## Carbamoyl phosphate synthase arginine-specific large chain, mitochondrial (arg4) in Schizosaccharomyces pombe

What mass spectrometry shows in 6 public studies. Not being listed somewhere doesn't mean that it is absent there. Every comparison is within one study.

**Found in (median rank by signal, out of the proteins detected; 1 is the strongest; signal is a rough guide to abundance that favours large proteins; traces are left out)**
• cultured cells; #68 of 1800 (4 studies, 33 to 86)

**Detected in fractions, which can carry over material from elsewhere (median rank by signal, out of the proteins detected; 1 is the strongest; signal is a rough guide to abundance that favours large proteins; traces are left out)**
• cultured cells, culture medium; #200 of 2800 (1 study)

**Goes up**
• phosphate starvation for 12 h vs phosphate-replete medium — culture medium of Schizosaccharomyces pombe cells grown in defined synthetic medium for 12 h — 3.5x (n=3)

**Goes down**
• thiamine (6 h, slp1 repression) vs 0 h — fission yeast p41-nmt1:slp1 cells grown in EMM — 1.6x (n=4)
• phosphate-free medium for 8 h vs before starvation — Schizosaccharomyces pombe whole-cell lysates — 1.3x